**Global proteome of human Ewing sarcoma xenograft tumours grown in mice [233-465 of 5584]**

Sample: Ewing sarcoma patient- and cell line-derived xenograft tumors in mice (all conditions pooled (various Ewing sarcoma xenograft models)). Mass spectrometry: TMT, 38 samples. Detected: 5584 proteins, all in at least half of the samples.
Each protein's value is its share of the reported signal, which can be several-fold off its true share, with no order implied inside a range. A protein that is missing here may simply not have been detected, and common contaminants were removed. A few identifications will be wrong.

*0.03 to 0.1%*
ABCE1 [P61221]; ACADVL [P49748]; ACAT1 [P24752]; ACIN1 [Q9UKV3]; ACTA1 [P68133]; ACTN1 [P12814]; ACTR3 [P61158]; ADAR [P55265]; AGL [P35573]; AK3 [Q9UIJ7]; AKR1A1 [P14550]; ALB [P02768]; ALDH9A1 [P49189].
ANP32A [P39687]; ANXA1 [P04083]; AP2B1 [P63010]; APEX1 [P27695]; ARF3 [P61204]; ATP5F1C [P36542]; ATP5PD [O75947]; BASP1 [P80723]; C1QBP [Q07021]; CACYBP [Q9HB71]; CAP1 [Q01518]; CAPRIN1 [Q14444]; CBR1 [P16152].
CBX5 [P45973]; CCAR2 [Q8N163]; CKAP5 [Q14008]; CKB [P12277]; CLIC1 [O00299]; CLIC4 [Q9Y696]; COL1A1 [P02452]; COL6A3 [P12111]; COPA [P53621]; COPB1 [P53618]; COPG1 [Q9Y678]; CRABP1 [P29762]; CSDE1 [O75534].
CTNNA1 [P35221]; CYFIP1 [Q7L576]; DBN1 [Q16643]; DCTN1 [Q14203]; DDB1 [Q16531]; DDX1 [Q92499]; DDX21 [Q9NR30]; DLD [P09622]; DNM1L [O00429]; DNM2 [P50570]; ECHS1 [P30084]; ECPAS [Q5VYK3]; EEA1 [Q15075].
EIF2S1 [P05198]; EIF3B [P55884]; EIF3CL [B5ME19]; EIF3E [P60228]; EIF4G2 [P78344]; EIF5A [P63241]; EIF5B [O60841]; EPB41L2 [O43491]; ESD [P10768]; ESYT1 [Q9BSJ8]; FARSB [Q9NSD9]; FBN1 [P35555]; FLNC [Q14315].
FUBP1 [Q96AE4]; FUS [P35637]; G3BP1 [Q13283]; G6PD [P11413]; GARS1 [P41250]; GFPT1 [Q06210]; GMPS [P49915]; GOT2 [P00505]; HADH [Q16836]; HADHB [P55084]; HDGF [P51858]; HDLBP [Q00341]; HEATR1 [Q9H583].
HK1 [P19367]; HNRNPR [O43390]; HNRNPUL2 [Q1KMD3]; HP1BP3 [Q5SSJ5]; HYOU1 [Q9Y4L1]; IDH1 [O75874]; IFI16 [Q16666]; ILF2 [Q12905]; IMPDH2 [P12268]; IPO7 [O95373]; KRT8 [P05787]; KTN1 [Q86UP2]; LAP3 [P28838].
LCP1 [P13796]; LETM1 [O95202]; LGALS1 [P09382]; LMNB2 [Q03252]; LONP1 [P36776]; LTA4H [P09960]; MAP1B [P46821]; MAP4 [P27816]; MAPRE1 [Q15691]; MARS1 [P56192]; MCM4 [P33991]; MDH1 [P40925]; MDN1 [Q9NU22].
MSH2 [P43246]; MSH6 [P52701]; MTREX [P42285]; MYBBP1A [Q9BQG0]; NAA15 [Q9BXJ9]; NAP1L1 [P55209]; NARS1 [O43776]; NAT10 [Q9H0A0]; NDUFS1 [P28331]; NNT [Q13423]; NOP56 [O00567]; NOP58 [Q9Y2X3]; NPEPPS [P55786].
NRDC [O43847]; NUP205 [Q92621]; NUP93 [Q8N1F7]; OGDH [Q02218]; OLA1 [Q9NTK5]; PAICS [P22234]; PAK2 [Q13177]; PDHB [P11177]; PDS5A [Q29RF7]; PEBP1 [P30086]; PFAS [O15067]; PFKM [P08237]; PHB1 [P35232].
PLIN3 [O60664]; PPIB [P23284]; PRDX5 [P30044]; PRKCB [P05771]; PRKCSH [P14314]; PRMT1 [Q99873]; PRPF6 [O94906]; PSAT1 [Q9Y617]; PSIP1 [O75475]; PSMA1 [P25786]; PSMC1 [P62191]; PSMC3 [P17980]; PSMC5 [P62195].
PSMD1 [Q99460]; PSMD11 [O00231]; PSMD13 [Q9UNM6]; PSMD6 [Q15008]; PSME1 [Q06323]; PUF60 [Q9UHX1]; PYGB [P11216]; RAD50 [Q92878]; RAN [P62826]; RARS1 [P54136]; RBMX [P38159]; RDX [P35241]; RNF213 [Q63HN8].
RNH1 [P13489]; RPL10A [P62906]; RPL12 [P30050]; RPL13A [P40429]; RPL17 [P18621]; RPL18A [Q02543]; RPL23 [P62829]; RPL23A [P62750]; RPL24 [P83731]; RPL5 [P46777]; RPL6 [Q02878]; RPL7A [P62424]; RPLP2 [P05387].
RPN1 [P04843]; RPS12 [P25398]; RPS15A [P62244]; RPS16 [P62249]; RPS19 [P39019]; RPS6 [P62753]; RPS7 [P62081]; RPSA [P08865]; RRBP1 [Q9P2E9]; RRM1 [P23921]; RSL1D1 [O76021]; RTCB [Q9Y3I0]; RUVBL1 [Q9Y265].
SAE1 [Q9UBE0]; SARS1 [P49591]; SEPTIN2 [Q15019]; SEPTIN7 [Q16181]; SEPTIN9 [Q9UHD8]; SERPINH1 [P50454]; SET [Q01105]; SF3A1 [Q15459]; SF3B2 [Q13435]; SF3B3 [Q15393]; SLC25A3 [Q00325]; SMARCA4 [P51532]; SMARCA5 [O60264].
SMARCC2 [Q8TAQ2]; SMC1A [Q14683]; SMC2 [O95347]; SMC4 [Q9NTJ3]; SOD1 [P00441]; SRRT [Q9BXP5]; SSRP1 [Q08945]; ST13 [P50502]; STMN1 [P16949]; STRAP [Q9Y3F4]; TALDO1 [P37837]; TARDBP [Q13148]; TARS1 [P26639].
TCOF1 [Q13428]; TFRC [P02786]; THRAP3 [Q9Y2W1]; TMPO [P42166]; TNPO1 [Q92973]; TOMM70 [O94826]; TOP2A [P11388]; TOP2B [Q02880]; TRAP1 [Q12931]; TUBB4B [P68371]; UAP1 [Q16222]; UBA2 [Q9UBT2]; UBR4 [Q5T4S7].
UBTF [P17480]; UQCRC1 [P31930]; UQCRC2 [P22695]; USO1 [O60763]; USP14 [P54578]; USP5 [P45974]; VDAC3 [Q9Y277]; WDR1 [O75083]; XPO5 [Q9HAV4]; XPOT [O43592]; YARS1 [P54577]; YWHAG [P61981].